Triticum aestivum 60S ribosomal protein L35 (LOC123189008)

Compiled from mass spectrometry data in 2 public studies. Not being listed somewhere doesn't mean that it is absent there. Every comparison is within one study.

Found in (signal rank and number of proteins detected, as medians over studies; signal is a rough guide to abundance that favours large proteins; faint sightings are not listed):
- wheat flour — no. 360 of 1900 (1 study)
- sourdough (microbial community with Triticum aestivum) — no. 610 of 2500 (1 study)
- root — no. 1000 of 6100 (1 study)